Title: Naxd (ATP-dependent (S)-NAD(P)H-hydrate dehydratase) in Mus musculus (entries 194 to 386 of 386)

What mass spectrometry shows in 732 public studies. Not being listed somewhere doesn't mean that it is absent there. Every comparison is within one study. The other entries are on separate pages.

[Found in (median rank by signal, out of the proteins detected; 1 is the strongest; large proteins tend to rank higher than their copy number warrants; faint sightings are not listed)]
- Y1 cells; no. 1500 of 3400 (1 study)
- spinal cord neural stem cells; no. 1900 of 5400 (1 study)
- 3T3-L1 adipocytes; no. 1400 of 3000 (1 study)
- late 2-cell embryo; no. 1900 of 5200 (2 studies, 1800 to 2100)
- spleen; no. 2200 of 6600 (11 studies, middle half 1800 to 2400)
- calvarial osteoblasts; no. 1900 of 4800 (1 study)
- medial prefrontal cortex; no. 1300 of 2400 (1 study)
- bone marrow inflammatory monocytes; no. 2200 of 6700 (1 study)
- bone marrow neutrophils; no. 1700 of 4100 (2 studies, 1600 to 1800)
- preosteoclasts; no. 2000 of 5600 (1 study)
- bone marrow monocytes; no. 1700 of 4100 (1 study)
- C2C12 cells; no. 2100 of 6100 (2 studies, 1800 to 2500)
- MIN6 cells; no. 2000 of 5600 (2 studies, 1500 to 2600)
- B16 cells; no. 2000 of 5600 (1 study)
- Hoxb8-derived macrophages; no. 1800 of 4300 (1 study)
- cortical astrocytes; no. 2200 of 6500 (1 study)
- late 1-cell embryo; no. 2000 of 5200 (2 studies, 1900 to 2100)
- colon crypt stem cells; no. 1100 of 1600 (1 study)
- B16-F10 cells; no. 2400 of 7400 (1 study)
- Hoxb8-derived neutrophils; no. 1700 of 3900 (1 study)
- metaphase II oocytes; no. 1100 of 1600 (1 study)
- tibialis anterior muscle; no. 1200 of 2000 (3 studies, 540 to 2000)
- skin fibroblasts; no. 2100 of 5400 (1 study)
- lymph node fibroblastic reticular cells; no. 1500 of 2800 (1 study)
- small intestine epithelium; no. 1900 of 4200 (2 studies, 1500 to 2200)
- neocortex; no. 2100 of 5100 (1 study)
- NIH-3T3 cells; no. 2200 of 5700 (5 studies, 1700 to 3600)
- Neuro-2a cells; no. 2400 of 6900 (3 studies, 1800 to 2600)
- B cells; no. 2400 of 6800 (2 studies, 2300 to 2500)
- liver sinusoidal endothelial cells; no. 2400 of 6500 (1 study)
- Hepa 1-6 cells; no. 2600 of 7800 (1 study)
- bone marrow; no. 2300 of 6200 (3 studies, 1600 to 2600)
- pre-B cells; no. 1600 of 3000 (2 studies, 1600 to 1700)
- small intestine; no. 2300 of 6000 (2 studies, 2000 to 2600)
- embryo head; no. 2600 of 7400 (1 study)
- embryonic fibroblasts; no. 2200 of 5500 (23 studies, middle half 1800 to 3000)
- synovial fluid cells; no. 1700 of 3100 (1 study)
- kidney (Mus musculus with Mouse kidney parvovirus); no. 1400 of 2100 (1 study)
- forearm bone; no. 2400 of 6400 (1 study)
- bone marrow-derived dendritic cells (Mus musculus with Murine coronavirus); no. 1500 of 2600 (1 study)
- immortalized bone marrow-derived macrophages; no. 2000 of 4400 (5 studies, 1500 to 2800)
- fibroblasts; no. 2400 of 6400 (2 studies, 2100 to 2700)
- AML12 cells; no. 2000 of 4100 (3 studies, 1600 to 2200)
- intestine; no. 2700 of 7600 (3 studies, 1500 to 2900)
- spleen B cells; no. 2400 of 5900 (2 studies, 2100 to 2700)
- cardiac endothelial cells; no. 1400 of 2100 (1 study)
- ileum; no. 2400 of 6100 (1 study)
- Hoxb8 progenitor cells; no. 2100 of 4800 (1 study)
- RAW264.7 cells; no. 2200 of 5100 (4 studies, 560 to 2900)
- peritoneal mast cells; no. 2200 of 4700 (1 study)
- CD8+ T cells; no. 2600 of 6700 (11 studies, middle half 2100 to 2900)
- LLC cells; no. 2300 of 5500 (1 study)
- natural killer cells; no. 2200 of 4600 (1 study)
- Ba/F3 cells; no. 2200 of 4900 (3 studies, 1900 to 3400)
- pluripotent stem cells; no. 2700 of 7000 (1 study)
- primary myoblasts; no. 2300 of 5000 (2 studies, 2000 to 2600)
- morula; no. 2200 of 4300 (2 studies, 1900 to 2400)
- somites; no. 2900 of 7500 (1 study)
- kidney medullary cells; no. 2200 of 4200 (1 study)
- cardiac outflow tract; no. 2700 of 6200 (1 study)
- bone marrow-derived dendritic cells; no. 1800 of 2900 (2 studies, 1500 to 2200)
- colon (Mus musculus with Citrobacter rodentium); no. 2400 of 4700 (1 study)
- T cells; no. 2700 of 6100 (3 studies, 1100 to 3100)
- posterior presomitic mesoderm; no. 3000 of 7400 (1 study)
- induced regulatory T cells; no. 2100 of 3800 (1 study)
- anterior presomitic mesoderm; no. 3000 of 7500 (1 study)
- BMA3.1A7 cells; no. 2600 of 5500 (1 study)
- spinal cord macrophages; no. 3200 of 8400 (1 study)
- pelvis; no. 2700 of 6100 (1 study)
- bone marrow pro/pre-B cells; no. 2300 of 4200 (1 study)
- marginal zone B cells; no. 2500 of 4900 (1 study)
- splenic marginal zone B cells; no. 2500 of 4900 (1 study)
- CD4+ T cells; no. 3000 of 7100 (7 studies, 1900 to 4400)
- embryo; no. 2600 of 5400 (2 studies, 2000 to 3200)
- tenocytes; no. 2800 of 6200 (1 study)
- KP-1 cells; no. 2100 of 3600 (1 study)
- peritoneal exudate cells; no. 2500 of 4700 (1 study)
- NSC-34 cells; no. 2900 of 6300 (1 study)
- femur; no. 2800 of 6200 (1 study)
- KPK cells; no. 2200 of 3700 (1 study)
- cortical GFP-negative cells; no. 2300 of 3900 (2 studies, 1600 to 2900)
- pancreatic epithelial cells; no. 2700 of 5400 (1 study)
- muscle stem cells; no. 2800 of 5900 (2 studies, 1500 to 4200)
- hippocampal graft (Homo sapiens with Mus musculus); no. 3300 of 7600 (1 study)
- activated B cells; no. 3300 of 7800 (2 studies, 3000 to 3700)
- intestinal crypts; no. 2400 of 4100 (1 study)
- spermatogonia; no. 3300 of 7300 (1 study)
- osteoclasts; no. 2300 of 3400 (1 study)
- IMG microglial cells; no. 3400 of 7700 (2 studies, 2100 to 4800)
- J774A.1 cells; no. 3000 of 5900 (1 study)
- lung adenocarcinoma cells; no. 3000 of 5500 (1 study)
- CLU177 cells; no. 2600 of 4100 (1 study)
- CGR8 cells; no. 3200 of 6000 (1 study)
- Pfa1 cells; no. 2600 of 4100 (1 study)
- ML-1 cells; no. 3400 of 7000 (1 study)
- spermatocytes; no. 3400 of 7000 (1 study)
- naive CD8+ T cells; no. 2900 of 4700 (2 studies, 2700 to 3100)
- N9 microglia; no. 3300 of 6300 (1 study)
- head; no. 3200 of 5800 (1 study)
- embryonic stem cells; no. 3100 of 5300 (20 studies, middle half 2700 to 3500)
- lymph node T cells; no. 3600 of 7000 (1 study)
- MH22a cells; no. 3400 of 6300 (1 study)
- E0771 cells; no. 3400 of 6000 (1 study)
- gastruloids; no. 3200 of 5500 (1 study)
- calvaria; no. 3100 of 4600 (1 study)
- γδT17 cells; no. 3600 of 6100 (1 study)
- Th2 cells; no. 4000 of 7200 (2 studies, 3900 to 4100)
- mast cells; no. 4300 of 6600 (1 study)

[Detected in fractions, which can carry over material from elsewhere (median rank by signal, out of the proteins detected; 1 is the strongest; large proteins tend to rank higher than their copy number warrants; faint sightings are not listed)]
- kidney, nuclear extract; no. 390 of 7200 (1 study)
- heart, mitochondria; no. 300 of 2400 (2 studies, 250 to 340)
- lung, nuclear extract; no. 560 of 7400 (1 study)
- liver, nuclear extract; no. 590 of 6500 (1 study)
- lung, extracellular vesicles; no. 410 of 2600 (1 study)
- brain microvessels, microvascular fragments; no. 860 of 9100 (1 study)
- kidney, mitochondria; no. 370 of 1600 (1 study)
- brown adipose tissue, mitochondria; no. 640 of 4300 (1 study)
- lung, integral membranes; no. 500 of 2200 (1 study)
- brain, mitochondria; no. 520 of 2400 (3 studies, 390 to 600)
- liver, cytoplasm; no. 930 of 6600 (1 study)
- bone marrow, membranes; no. 1100 of 8500 (1 study)
- heart, membranes; no. 890 of 4900 (1 study)
- hippocampus, cytosol; no. 1200 of 7800 (1 study)
- synaptosomes; no. 730 of 3000 (1 study)
- liver, mitochondria; no. 640 of 2300 (2 studies, 620 to 660)
- cerebral cortex, synaptosomes; no. 1100 of 6400 (2 studies, 1000 to 1100)
- striatum, synaptic membranes; no. 760 of 3000 (1 study)
- striatum, synaptosomes; no. 1300 of 7800 (1 study)
- gastrocnemius muscle, soluble fraction; no. 940 of 4300 (1 study)
- retina photoreceptor segments, photoreceptor segments; no. 800 of 3000 (1 study)
- prefrontal cortex, synaptic membranes; no. 800 of 3100 (1 study)
- cerebral cortex, synaptoneurosomes; no. 1100 of 5500 (2 studies, 580 to 1600)
- hippocampus, synaptosomes; no. 1000 of 5000 (3 studies)
- cortical neuron soma, soma; no. 1200 of 5800 (1 study)
- brain, synaptic vesicles; no. 880 of 3100 (1 study)
- heart left ventricle, soluble fraction; no. 1000 of 3800 (1 study)
- cortical neuron neurites, neurites; no. 1100 of 4500 (1 study)
- inferior colliculus, synaptosome-enriched P2 fraction; no. 1100 of 4700 (1 study)
- cerebral cortex, cytosol; no. 1500 of 8200 (1 study)
- frontal cortex, synaptosomes; no. 930 of 3100 (1 study)
- brain, membranes; no. 1400 of 4600 (1 study)
- C2C12 cells, cytoplasm; no. 1800 of 6900 (1 study)
- small intestinal epithelial cells, membranes; no. 1800 of 6400 (1 study)
- bone marrow, cytoplasm; no. 2100 of 8000 (1 study)

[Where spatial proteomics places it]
- mitochondrion; cortical neurons, E14TG2a cells, RAW264.7 cells

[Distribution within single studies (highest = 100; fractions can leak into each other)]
- lung 100, kidney 97, thymus 45, spleen 14
- microglia 100, cultured microglia 94, BV-2 cells 35
- heart 100, lung 85, kidney 73, stomach 57, down to bone marrow 15
- fractions of neural stem cells: cytosol 100, whole 68, nucleus 25
- fractions of 4T1 cells: blebbisomes 100, 2800 g pellet 92, large extracellular vesicles 40, motile vesicles 38, down to small extracellular vesicles 26

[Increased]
- trametinib plus nintedanib (3 days) vs untreated, in secreted proteins in concentrated culture supernatant of mouse 9091 pancreatic cancer cells: 1.6-fold (n=3)
- trametinib plus nintedanib (7 days) vs untreated, in secreted proteins in concentrated culture supernatant of mouse 9091 pancreatic cancer cells: 1.9-fold (n=3)
- MYCi361 vs untreated, both activated, in primary B cells from mouse lymph nodes: 1.6-fold (n=3)
- quizartinib (24 h) vs untreated, in mouse Ba/F3 cells expressing FLT3-ITD with the insertion in the tyrosine kinase domain: 1.6-fold (n=4)
- 4 weeks vs 1 week of age, in brain of C57BL/6J mice: 1.7-fold (n=9)
- Igf2 GGCT motif deletion vs wild type, in C2C12 mouse myoblast cell lysates: 1.6-fold
- Clpp knockout plus Lonp1 knockdown vs control, in immortalized mouse embryonic fibroblasts: 1.7-fold (n=3)
- 120 h vs 0 h, in mouse embryonic stem cell-derived gastruloids: 1.5-fold (n=3)
- Ssbp1 knockout vs control, in ultrapure mitochondria isolated from hearts of 17-week-old mice: 1.5-fold (n=5)
- Mterf4 knockout vs control, in Percoll-purified mitochondria from hearts of mice: 1.5-fold (n=4)
- day 4 neutrophils vs day 0 progenitors, control cells, in neutrophils differentiated from mouse Hoxb8 cells for 4 days vs mouse Hoxb8 cell-derived progenitors, before differentiation: 1.5-fold (n=3)
- 4 weeks vs 1 week of age, in kidney of C57BL/6J mice: 1.6-fold (n=10)
- NPLC0393 vs no NPLC0393, both with CCl4, in liver of male C57BL/6 mice: 1.6-fold (n=3)
- IgE and IL-4 vs untreated, in cultured primary mouse mast cells: 1.7-fold (n=4)
- IL-4 and IL-33 vs untreated, in cultured primary mouse mast cells: 1.5-fold (n=4)
- IgE, IL-4 and IL-33 vs untreated, in cultured primary mouse mast cells: 2.1-fold (n=4)
- tirapazamine-resistant subline (kept in 5 µM tirapazamine) vs parental line, in mouse MH22a hepatoma cells: 1.4-fold (n=3)
- 24 h 2D culture of primary hepatocytes vs whole liver, in primary hepatocytes isolated from liver of adult male C57BL/6NTac mice and 2D-cultured vs liver of adult male C57BL/6NTac mice: 3.2-fold (n=8)
- zygotene vs leptotene spermatocytes, in sorted male germ cells from mouse testis: 1.6-fold (n=3)

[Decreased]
- activated vs naive, in primary B cells from mouse lymph nodes: 2.6-fold (n=3)
- LPS and IL-4 (24 h) vs naive, in CD19+ B cells sorted from lymph nodes of adult C57BL/6 mice: 1.5-fold (n=3)
- CD3/CD28 stimulation for 48 h vs not stimulated, Foxk1 knockout, in CD8+ T cells from wild-type mice: 2.5-fold (n=4)
- epithelial Dhps deletion vs floxed control, both infected with Citrobacter rodentium, in isolated colonic epithelial cells of mice: 1.8-fold (n=3)
- wild-type C. rodentium-attached cells (6 dpi) vs uninfected, in EpCAM+ colonic epithelial cells sorted from distal colon of C57BL/6 mice: 1.7-fold (n=3)
- CRM12 C. rodentium-attached cells (6 dpi) vs uninfected, in EpCAM+ colonic epithelial cells sorted from distal colon of C57BL/6 mice: 1.5-fold (n=3)
- day 3 vs day 0 of reprogramming, wild-type, in mouse embryonic fibroblasts and early iPSC colonies during reprogramming with Yamanaka factors: 1.6-fold (n=3)
- serum/LIF steady state vs 2iL ground state, in mouse E14Tg2a embryonic stem cells: 1.9-fold (n=3)
- 2iL to serum/LIF for 7 days vs 2iL, in mouse E14Tg2a embryonic stem cells: 1.5-fold (n=3)
- 4 weeks high-fat diet then 4 weeks chow vs 8 weeks regular chow, in epididymal visceral white adipose tissue of mice: 1.8-fold (n=5)
- wild-type Citrobacter rodentium infection vs uninfected, in intestinal epithelial cells isolated from the colon of mice: 1.6-fold (n=2)
- unilateral ureteral obstruction vs sham operation, in kidney of adult mice: 2.8-fold (n=5)
- CCl4 vs olive oil control, in liver of male C57BL/6 mice: 1.4-fold (n=3)
- advanced NASH (fibrotic) vs normal, in liver of mice: 1.6-fold (n=8)

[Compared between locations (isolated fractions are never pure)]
- MoVes vs small EVs, in extracellular vesicles from mouse 4T1 breast cancer cells: 1.5-fold higher (n=3)
- kidney vs brain, in Mus musculus: 1.6-fold higher (n=2)
- kidney vs liver, ZT4, in Mus musculus nuclear extract: 1.5-fold higher (n=3)
- left atrium vs left ventricle, in heart tissue of mice: 1.7-fold lower (n=3)
- lung vs liver, ZT7, in Mus musculus nuclear extract: 1.6-fold higher (n=3)
- nucleus vs whole cell input, in mouse neural stem cells: 2.7-fold lower (n=4)
- nucleus vs cytosol, in mouse neural stem cells: 4-fold lower (n=4)
- outer nuclear layer vs photoreceptor segments, in control mice, in Mus musculus: 2.4-fold lower (n=6)
- right atrium vs right ventricle, in heart tissue of mice: 1.8-fold lower (n=3)
- thymus vs spleen, in Mus musculus: 2.7-fold higher (n=3)

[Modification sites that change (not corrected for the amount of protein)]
- Y81 phosphotyrosine (Q9CZ42): Fgfr2 lacking exon 18 vs full-length Fgfr2, in mouse NMuMG mammary epithelial cells stably expressing the indicated construct: 3.1-fold lower (n=3)